== Glutamate--tRNA ligase (gltX), Pseudomonas aeruginosa ==

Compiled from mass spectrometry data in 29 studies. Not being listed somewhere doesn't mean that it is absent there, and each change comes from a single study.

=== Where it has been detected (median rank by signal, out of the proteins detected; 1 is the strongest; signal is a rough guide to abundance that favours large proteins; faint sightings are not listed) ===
cultured cells (Pseudomonas aeruginosa with Pseudomonas phage WCHPA-P1)  rank 250 of 3400 (1 study)
cultured cells (Pseudomonas aeruginosa with Pseudomonas phage phiKZ)  rank 330 of 3000 (2 studies, 250 to 420)
cultured cells  rank 380 of 2600 (21 studies, middle half 270 to 480)
intracellular in epithelial cells (Pseudomonas aeruginosa with Homo sapiens)  rank 630 of 4200 (1 study)

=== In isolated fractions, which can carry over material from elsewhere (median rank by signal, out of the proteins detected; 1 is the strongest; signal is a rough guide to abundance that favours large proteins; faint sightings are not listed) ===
cultured cells, extracellular vesicles  rank 120 of 1800 (1 study)
cultured cells, culture medium  rank 130 of 440 (1 study)
cultured cells, soluble fraction  rank 370 of 2200 (1 study)
cultured cells, membranes  rank 670 of 3600 (1 study)

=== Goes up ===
Pseudomonas aeruginosa PA14 liquid cultures | 3 h vs 1 h of growth | 1.9-fold (n=4)

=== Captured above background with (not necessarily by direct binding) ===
probe-labelled, biotin-enriched proteins from Pseudomonas aeruginosa PAO1 cells | heme probe IW02 vs DMSO | 3.2-fold (n=4)